rpl402 – Large ribosomal subunit protein uL4A, Schizosaccharomyces pombe

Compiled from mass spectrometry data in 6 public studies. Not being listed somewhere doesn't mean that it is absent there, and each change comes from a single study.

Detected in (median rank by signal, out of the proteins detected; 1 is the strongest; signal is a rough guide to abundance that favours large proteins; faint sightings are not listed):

cultured cells: no. 64 of 1800 (4 studies, 31 to 150)

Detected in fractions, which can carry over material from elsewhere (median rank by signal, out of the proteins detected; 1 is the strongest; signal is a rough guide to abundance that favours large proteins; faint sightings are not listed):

cultured cells, culture medium: no. 710 of 2800 (1 study)

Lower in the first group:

Schizosaccharomyces pombe whole-cell lysates; phosphate-free medium for 4 h vs before starvation: 1.5x
Schizosaccharomyces pombe whole-cell lysates; phosphate-free medium for 8 h vs before starvation: 2.7x
Schizosaccharomyces pombe whole-cell lysates; phosphate-free medium for 12 h vs before starvation: 3.7x
Schizosaccharomyces pombe whole-cell lysates; phosphate-free medium for 24 h vs before starvation: 5.5x
culture medium of Schizosaccharomyces pombe cells grown in defined synthetic medium for 12 h; phosphate starvation for 12 h vs phosphate-replete medium: 2.2x (n=3)